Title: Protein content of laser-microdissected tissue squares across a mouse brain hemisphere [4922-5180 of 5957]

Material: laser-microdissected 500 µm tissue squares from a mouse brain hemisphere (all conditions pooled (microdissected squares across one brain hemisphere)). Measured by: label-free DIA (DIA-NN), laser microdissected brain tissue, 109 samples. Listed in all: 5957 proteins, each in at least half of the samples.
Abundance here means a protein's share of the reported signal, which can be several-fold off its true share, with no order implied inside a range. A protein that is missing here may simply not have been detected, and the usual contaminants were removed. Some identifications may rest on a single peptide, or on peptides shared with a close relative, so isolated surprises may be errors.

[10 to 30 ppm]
L-aminoadipate-semialdehyde dehydrogenase-phosphopantetheinyl transferase (Aasdhppt); Activin receptor type-1 (Acvr1); Disintegrin and metalloproteinase domain-containing protein 15 (Adam15); ADP-dependent glucokinase (Adpgk); A-kinase anchor protein 8 (Akap8); Aldehyde dehydrogenase family 16 member A1 (Aldh16a1); Aminomethyltransferase, mitochondrial (Amt); Ankyrin repeat and LEM domain-containing protein 2 (Ankle2); Ankyrin repeat domain 34A (Ankrd34a); Anoctamin-3 (Ano3); Rho GTPase-activating protein 12 (Arhgap12); Rho guanine nucleotide exchange factor 4 (Arhgef4); Cyclic AMP-dependent transcription factor ATF-2 (Atf2); Probable phospholipid-transporting ATPase IIB (Atp9b); BBSome complex member BBS4 (Bbs4); Branched-chain-amino-acid aminotransferase, mitochondrial (Bcat2); Bcl-2-associated transcription factor 1 (Bclaf1).
Brain-enriched guanylate kinase-associated protein (Begain); Bifunctional apoptosis regulator (Bfar); Lys-63-specific deubiquitinase BRCC36 (Brcc3); BMP/retinoic acid-inducible neural-specific protein 3 (Brinp3); BTB/POZ domain-containing protein 9 (Btbd9); Bystin (Bysl); Complement C1q subcomponent subunit B (C1qb); Complement C4-B (C4b); Voltage-dependent calcium channel gamma-8 subunit (Cacng8); Calmodulin-binding transcription activator 2 (Camta2); Cullin-associated NEDD8-dissociated protein 2 (Cand2); Caspase-9 (Casp9); Cystathionine beta-synthase (Cbs); Coiled-coil domain-containing protein 141 (Ccdc141); Girdin (Ccdc88a); Copper chaperone for superoxide dismutase (Ccs); Translation initiation factor eIF2 assembly protein (Cdc123).
Cyclin-dependent kinase 9 (Cdk9); Ceramide transfer protein (Cert1); Cilia- and flagella-associated protein 410 (Cfap410); Cingulin-like protein 1 (Cgnl1); Chondroadherin-like protein (Chadl); Rab proteins geranylgeranyltransferase component A 2 (Chml); CDGSH iron-sulfur domain-containing protein 2 (Cisd2); H(+)/Cl(-) exchange transporter 4 (Clcn4); CCR4-NOT transcription complex subunit 11 (Cnot11); Cordon-bleu protein-like 1 (Cobll1); COMM domain-containing protein 1 (Commd1); COMM domain-containing protein 10 (Commd10); 2-methoxy-6-polyprenyl-1,4-benzoquinol methylase, mitochondrial (Coq5); Cytochrome c oxidase subunit 7A2-like, mitochondrial (Cox7a2l); Copine-8 (Cpne8); Casein kinase I isoform gamma-2 (Csnk1g2); Lysosomal protective protein (Ctsa).
Protein CUSTOS (Custos); Spliceosome-associated protein CWC27 homolog (Cwc27); Cytochrome b-245 chaperone 1 (Cybc1); Lanosterol 14-alpha demethylase (Cyp51a1); Dynactin subunit 5 (Dctn5); Dynactin subunit 6 (Dctn6); Dihydrofolate reductase (Dhfr); RNA helicase (Dhx38); Dixin (Dixdc1); DnaJ homolog subfamily C member 2 (Dnajc2); Dynein axonemal light chain 4 (Dnal4); DNA (cytosine-5)-methyltransferase 1 (Dnmt1); E3 ubiquitin-protein ligase DZIP3 (Dzip3); Eukaryotic translation initiation factor 2A (Eif2a); Embigin (Emb); Ephrin type-A receptor 6 (Epha6); Receptor tyrosine-protein kinase erbB-4 (Erbb4).
ERO1-like protein beta (Ero1b); Exostosin-like 2 (Extl2); Fatty acid desaturase 3 (Fads3); Protein FAM118A (Fam118a); Protein FAM210B, mitochondrial (Fam210b); FAST kinase domain-containing protein 2, mitochondrial (Fastkd2); Tyrosine-protein kinase Fer (Fer); FGGY carbohydrate kinase domain-containing protein (Fggy); Four and a half LIM domains protein 1 (Fhl1); Focadhesin (Focad); GRB2-associated-binding protein 2 (Gab2); Large ribosomal subunit protein mL64 (Gadd45gip1); Glutamyl-tRNA(Gln) amidotransferase subunit B, mitochondrial (Gatb); Glutamyl-tRNA(Gln) amidotransferase subunit C, mitochondrial (Gatc); FAD-linked sulfhydryl oxidase ALR (Gfer); Ganglioside GM2 activator (Gm2a); Golgin subfamily A member 4 (Golga4).
Golgi SNAP receptor complex member 2 (Gosr2); Phosphatidylinositol-glycan-specific phospholipase D (Gpld1); Lysosomal cholesterol signaling protein (Gpr155); Golgi pH regulator (Gpr89); Growth factor receptor-bound protein 10 (Grb10); 5-taurinomethyluridine-[tRNA] synthase subunit GTPB3, mitochondrial (Gtpbp3); Hepatoma-derived growth factor-related protein 2 (Hdgfl2); Islet cell autoantigen 1-like protein (Ica1l); Intraflagellar transport protein 20 homolog (Ift20); Immunoglobulin superfamily member 3 (Igsf3); Inosine-5'-monophosphate dehydrogenase 1 (Impdh1); Integrator complex subunit 5 (Ints5); Probable E3 ubiquitin-protein ligase IRF2BPL (Irf2bpl); Inositol-tetrakisphosphate 1-kinase (Itpk1); Junctional adhesion molecule B (Jam2); Junctophilin-4 (Jph4); Voltage-gated inwardly rectifying potassium channel KCNH7 (Kcnh7).
G protein-activated inward rectifier potassium channel 3 (Kcnj9); Alpha-ketoglutarate dehydrogenase component 4 (Kgd4); KICSTOR complex protein kaptin (Kptn); Kinase suppressor of Ras 2 (Ksr2); Galectin-3-binding protein (Lgals3bp); Leucine-rich repeat LGI family member 4 (Lgi4); DNA ligase 3 (Lig3); Lipase maturation factor 1 (Lmf1); Lipopolysaccharide-responsive and beige-like anchor protein (Lrba); Low-density lipoprotein receptor-related protein 4 (Lrp4); Leucine-rich repeat-containing protein 4C (Lrrc4c); Leucine-rich repeat serine/threonine-protein kinase 2 (Lrrk2); U6 snRNA-associated Sm-like protein LSm1 (Lsm1); Macoilin (Maco1); Mitogen-activated protein kinase kinase kinase 12 (Map3k12); Mitogen-activated protein kinase kinase kinase 6 (Map3k6); Mitogen-activated protein kinase kinase kinase 7 (Map3k7).
Megakaryocyte-associated tyrosine-protein kinase (Matk); Muscleblind-like protein 2 (Mbnl2); Multiple epidermal growth factor-like domains protein 8 (Megf8); E3 ubiquitin-protein ligase MGRN1 (Mgrn1); E3 ubiquitin-protein ligase MIB1 (Mib1); MIF4G domain-containing protein (Mif4gd); Mitoguardin 1 (Miga1); Protein MIX23 (Mix23); Muscular LMNA-interacting protein (Mlip); Matrix metalloproteinase-17 (Mmp17); MOB kinase activator 2 (Mob2); MORF4 family-associated protein 1 (Mrfap1); Large ribosomal subunit protein bL20m (Mrpl20); Large ribosomal subunit protein uL3m (Mrpl3); Large ribosomal subunit protein mL50 (Mrpl50); Large ribosomal subunit protein mL53 (Mrpl53); Small ribosomal subunit protein uS17m (Mrps17).
Small ribosomal subunit protein mS31 (Mrps31); Microtubule cross-linking factor 2 (Mtcl2); Methionine synthase (Mtr); Myoferlin (Myof); Myogenesis-regulating glycosidase (Myorg); Necdin (Ndn); Sialidase-4 (Neu4); Nuclear factor NF-kappa-B p105 subunit (Nfkb1); NF-kappa-B inhibitor-interacting Ras-like protein 1 (Nkiras1); Nucleoside diphosphate kinase homolog 7 (Nme7); Nucleolar protein 6 (Nol6); E3 ubiquitin-protein ligase NOSIP (Nosip); NAD-capped RNA hydrolase NUDT12 (Nudt12); m7GpppN-mRNA hydrolase NUDT17 (Nudt17); Opioid growth factor receptor (Ogfr); Protein OS-9 (Os9); Poly(A) polymerase alpha (Papola).
Poly(ADP-ribose) glycohydrolase (Parg); Protocadherin 17 (Pcdh17); Protein PET117 homolog, mitochondrial (Pet117); Peroxisomal biogenesis factor 3 (Pex3); Phosphorylase b kinase regulatory subunit alpha, liver isoform (Phka2); PIH1 domain-containing protein 1 (Pih1d1); Phosphoinositide-3-kinase-interacting protein 1 (Pik3ip1); Pirin (Pir); Phospholipid phosphatase-related protein type 3 (Plppr3); Protein O-glucosyltransferase 3 (Poglut3); Pogo transposable element with ZNF domain (Pogz); Protein phosphatase 1 regulatory subunit 37 (Ppp1r37); Serine/threonine-protein phosphatase 2A 65 kDa regulatory subunit A beta isoform (Ppp2r1b); Protein arginine N-methyltransferase 7 (Prmt7); Prolyl-tRNA synthetase associated domain-containing protein 1 (Prorsd1); Protease, serine 59 (Prss59); Protein prune homolog 2 (Prune2).
Presenilin-1 (Psen1); N-acetyltaurine hydrolase (Pter); Protein tyrosine phosphatase type IVA 3 (Ptp4a3); Receptor-type tyrosine-protein phosphatase C (Ptprc); Receptor-type tyrosine-protein phosphatase T (Ptprt); Pseudouridylate synthase 1 homolog (Pus1); R3H domain-containing protein 2 (R3hdm2); Ran-binding protein 3 (Ranbp3); Rap guanine nucleotide exchange factor-like 1 (Rapgefl1); CapZ-interacting protein (Rcsd1); Retinol dehydrogenase 11 (Rdh11); E3 ubiquitin-protein ligase RNF181 (Rnf181); RING finger and transmembrane domain-containing protein 2 (Rnft2); Replication protein A 32 kDa subunit (Rpa2); Ribosomal protein S6 kinase beta-1 (Rps6kb1); RING finger and SPRY domain-containing protein 1 (Rspry1); Protein S100-A4 (S100a4).
SANT and BTB domain regulator of class switch recombination (Sanbr); Sarcosine dehydrogenase, mitochondrial (Sardh); Protein SEC13 homolog (Sec13); SEC14-like protein 1 (Sec14l1); Protein transport protein Sec23B (Sec23b); Nucleoporin SEH1 (Seh1l); Selenoprotein F (Selenof); Serine incorporator 3 (Serinc3); Serpin B8 (Serpinb8); Histone-lysine N-methyltransferase SETD1A (Setd1a); SHC-transforming protein 3 (Shc3); Serine/threonine-protein kinase SIK2 (Sik2); Solute carrier family 22 member 17 (Slc22a17); Brain mitochondrial carrier protein 1 (Slc25a14); Solute carrier family 25, member 53 (Slc25a53); High affinity cationic amino acid transporter 1 (Slc7a1); Cationic amino acid transporter 3 (Slc7a3).
Solute carrier organic anion transporter family member 1A6 (Slco1a6); Mothers against decapentaplegic homolog 1 (Smad1/Smad5); Essential MCU regulator, mitochondrial (Smdt1); Telomerase-binding protein EST1A (Smg6); Vacuolar-sorting protein SNF8 (Snf8); Sorting nexin-16 (Snx16); Sorting nexin-19 (Snx19); Transcription factor SOX-10 (Sox10); Spermatogenesis-associated protein 2-like protein (Spata2l); Signal peptidase complex subunit 2 (Spcs2); Cytospin-A (Specc1l); Striated muscle-specific serine/threonine-protein kinase (Speg); Maspardin (Spg21); Steroid receptor RNA activator 1 (Sra1); Signal recognition particle 19 kDa protein (Srp19); Signal transducing adapter molecule 2 (Stam2); STAM-binding protein (Stambp).
Stonin-2 (Ston2); Steryl-sulfatase (Sts); Syntaxin-binding protein 2 (Stxbp2); Syntabulin (Sybu); Synaptotagmin-like protein 2 (Sytl2); Synaptotagmin-like protein 4 (Sytl4); TBC1 domain family, member 22B (Tbc1d22b); TBC1 domain family member 7 (Tbc1d7); Transcription factor 20 (Tcf20); Tudor domain-containing protein 3 (Tdrd3); Tudor domain-containing protein 7 (Tdrd7); Testis-expressed protein 10 (Tex10); Tyrosine 3-monooxygenase (Th); Thyroid hormone receptor-associated protein 3 (Thrap3); Thiamine-triphosphatase (Thtpa); Transmembrane protein 120A (Tmem120a); Transmembrane protein 143 (Tmem143).
Transmembrane protein 160 (Tmem160); DGAT1/2-independent enzyme synthesizing storage lipids (Tmem68); Transmembrane protein with metallophosphoesterase domain (Tmppe); Trinucleotide repeat-containing gene 6B protein (Tnrc6b); Tensin-1 (Tns1); Target of EGR1 protein 1 (Toe1); Titin (Ttn); Dolichyl-diphosphooligosaccharide--protein glycosyltransferase subunit TUSC3 (Tusc3); Ubiquitin-conjugating enzyme E2 E3 (Ube2e3); E3 ubiquitin-protein ligase UBR2 (Ubr2); UHRF1 (ICBP90)-binding protein 1 (Uhrf1bp1); Ubiquitin carboxyl-terminal hydrolase 20 (Usp20); Vacuolar ATPase assembly protein VMA12 (Vma12); Actin-binding protein WASF2 (Wasf2); WASH complex subunit 3 (Washc3); WW domain-containing oxidoreductase (Wwox); NEDD4-like E3 ubiquitin-protein ligase WWP2 (Wwp2).
Palmitoyltransferase ZDHHC5 (Zdhhc5); Zinc finger FYVE domain-containing protein (Zfyve9); Centromere/kinetochore protein zw10 homolog (Zw10); Zyxin (Zyx).